DAPK3 (Death associated protein kinase 3) in Chlorocebus sabaeus

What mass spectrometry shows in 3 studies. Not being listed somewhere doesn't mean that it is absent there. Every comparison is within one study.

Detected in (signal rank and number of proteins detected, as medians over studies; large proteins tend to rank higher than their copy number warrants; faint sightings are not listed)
• COS-7 cells | #2200 of 7900 (1 study)
• Vero E6 cells | #2700 of 5100 (2 studies, 2400 to 3100)
• Vero E6 cells (Chlorocebus sabaeus with Severe acute respiratory syndrome coronavirus 2) | #3100 of 6100 (1 study)